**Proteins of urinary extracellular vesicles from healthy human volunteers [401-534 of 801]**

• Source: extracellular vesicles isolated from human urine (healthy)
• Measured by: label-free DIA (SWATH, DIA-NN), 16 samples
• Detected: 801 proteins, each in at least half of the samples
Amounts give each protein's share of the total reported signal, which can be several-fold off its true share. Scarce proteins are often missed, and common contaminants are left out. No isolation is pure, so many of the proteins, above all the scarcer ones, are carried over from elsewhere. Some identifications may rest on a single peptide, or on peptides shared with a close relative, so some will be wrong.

gene,share (ppm),detected in,annotated in
C4B,53,9/16,secreted and synapse
AHCY,53,14/16,cytoplasm and melanosome
PSAP,52,12/16,lysosome and secreted
CPM,52,15/16,cell membrane
TUBB4A/TUBB/TUBB4B,52,14/16,cytoplasm and cytoskeleton
DENND4A,52,9/16,nucleus
C11orf52,52,15/16,
KLF11,51,10/16,nucleus
ATRN,51,15/16,cell membrane and secreted
GDI2,51,13/16,cytoplasm and membrane
RRAS/RRAS2,51,14/16,cell membrane
NRAS/HRAS/KRAS,51,15/16,cell membrane and Golgi
RHOF,50,14/16,cell membrane and cytoplasm
LGALS3,50,14/16,cytoplasm and nucleus
HAVCR2,50,10/16,cell membrane and cell junction
FRK,49,14/16,cytoplasm and nucleus
CXCL12,49,12/16,secreted
TXN,49,13/16,nucleus and cytoplasm
F11,48,11/16,secreted
VAT1,48,13/16,cytoplasm and mitochondrion
H1-3,48,12/16,nucleus and chromosome
SLC13A2,47,11/16,apical cell membrane
DPP7,47,12/16,lysosome and cytoplasmic vesicle
CR1,47,12/16,membrane
TTYH3,46,11/16,cell membrane
GHITM,46,9/16,mitochondrion
PTGR1,46,14/16,cytoplasm
IGLV7-46/IGLV7-43,45,12/16,secreted and cell membrane
RAB1A,45,10/16,Golgi and endoplasmic reticulum
GPD1,44,12/16,cytoplasm
LGALS9,44,13/16,cytoplasm and nucleus
CTSC,44,13/16,lysosome
RBP5,43,14/16,cytoplasm
GSTA2,43,12/16,cytoplasm
CHMP3,43,14/16,cytoplasm and cytosol
KRT18,43,12/16,nucleus and cytoplasm
WDR1,42,13/16,cytoplasm and cytoskeleton
B4GALT1,42,13/16,Golgi and cell membrane
IGKV2-28/IGKV2-40/IGKV2D-40/…,42,10/16,secreted and cell membrane
FGB,42,12/16,secreted
FUCA1,42,9/16,lysosome
SGSH,42,12/16,lysosome
VDAC1,42,11/16,mitochondrion and cell membrane
CRYZ,41,8/16,cytoplasm
GSTM3,40,14/16,cytoplasm
EPS8L1,40,14/16,cytoplasm
NECTIN2,40,12/16,cell membrane
AXL,40,11/16,cell membrane
IGFALS,40,12/16,secreted and extracellular space
PNP,39,14/16,cytoplasm
YES1/SRC,39,14/16,cell membrane and cytoplasm
CAPG,39,11/16,nucleus and cytoplasm
BCAM,39,14/16,cell membrane
EIF6,39,12/16,cytoplasm and nucleus
CTSH,39,12/16,lysosome
BNC2,39,13/16,nucleus
HYAL1,39,12/16,secreted and lysosome
SLC6A19,39,12/16,cell membrane and apical cell membrane
C9,39,13/16,secreted and target cell membrane
SLC26A4,39,11/16,cell membrane and apical cell membrane
ATP6V0A4,39,14/16,apical cell membrane and basolateral cell membrane
GNAQ,39,13/16,cell membrane and Golgi
AKR1C3,39,11/16,cytoplasm
TOLLIP,39,13/16,cytoplasm and endosome
IGHV3-15/IGHV3-73/IGHV3-72,38,11/16,secreted and cell membrane
BDH2,38,12/16,cytoplasm
CETP,38,10/16,secreted
S100A9,38,9/16,secreted and cytoplasm
SMO,38,14/16,cell membrane and cell projection
PRCP,37,9/16,lysosome
HSP90AB1,37,13/16,cytoplasm and melanosome
BTD,37,12/16,secreted and extracellular space
SERPINB1,37,11/16,secreted and cytoplasm
HEBP1,37,12/16,cytoplasm
MPST,37,12/16,cytoplasm and mitochondrion
SERPINF1,37,14/16,secreted and melanosome
RDX,36,12/16,cell membrane and cytoplasm
ARPC4,36,12/16,cytoplasm and cytoskeleton
PGAM1,36,11/16,
COL18A1,36,13/16,secreted and extracellular space
PGD,36,11/16,cytoplasm
GNS,36,12/16,lysosome
SERPINC1,36,14/16,secreted and extracellular space
PCK1,35,13/16,cytoplasm and cytosol
RAP2B,35,14/16,recycling endosome membrane
PRG2,35,12/16,secreted and cytoplasmic vesicle
GOT1,35,13/16,cytoplasm
YWHAB,35,13/16,cytoplasm and melanosome
IGHV4-4/IGHV4-34,34,9/16,secreted and cell membrane
TKFC,34,12/16,
IGFBP2,34,12/16,secreted
LCP1/PLS3,34,11/16,cytoplasm and cytoskeleton
TFF2,34,10/16,secreted
RAB14,34,12/16,recycling endosome and early endosome membrane
CAB39L,33,10/16,
TMEM190,33,11/16,membrane
IGHV3-30/IGHV3-30-5,33,10/16,secreted and cell membrane
IGKV2D-24/IGKV2-24,33,11/16,secreted and cell membrane
PACSIN3,33,14/16,cytoplasm and cell membrane
UPK3A,33,12/16,endoplasmic reticulum
SAMM50,33,10/16,mitochondrion and cytoplasm
IGLV3-9/IGLV3-21,32,10/16,secreted and cell membrane
ANGPTL6/ANGPTL2,32,9/16,secreted
SOD1,32,10/16,cytoplasm and nucleus
SLC17A5,32,12/16,basolateral cell membrane and cytoplasmic vesicle
AKR1E2,32,8/16,cytoplasm
BLMH,32,9/16,cytoplasm and cytoplasmic granule
CNP,32,12/16,membrane and melanosome
CRYAB,32,10/16,cytoplasm and nucleus
SLC3A1,32,10/16,cell membrane and apical cell membrane
CAPN5,31,11/16,
IGHG3,31,11/16,secreted and cell membrane
RTN4RL2,31,12/16,cell membrane and membrane raft
MEGF8,31,11/16,membrane
RAB25/RAB11B,31,12/16,cell membrane and cytoplasmic vesicle
YWHAE,31,14/16,nucleus and cytoplasm
HPN,31,12/16,cell membrane and apical cell membrane
JPH3,31,8/16,cell membrane and endoplasmic reticulum
AMY2B,30,8/16,secreted
FGL2,30,12/16,secreted
BHMT2,30,10/16,
SERINC5,30,10/16,cell membrane and cytoplasm
DSTN,30,11/16,
PLD3,30,13/16,endoplasmic reticulum and lysosome
DDR1,30,11/16,cell membrane and secreted
ALDH9A1,29,12/16,cytoplasm and cytosol
GCA,29,8/16,cytoplasm and cytoplasmic granule membrane
QPRT,29,12/16,
HSPA2,29,11/16,cytoplasm and cytoskeleton
SLC5A2,29,11/16,apical cell membrane
ACTN4/ACTN1,29,11/16,nucleus and cytoplasm
CAPN1,29,13/16,cytoplasm and cell membrane
NCSTN,28,11/16,membrane and cytoplasmic vesicle membrane
CA1,28,10/16,cytoplasm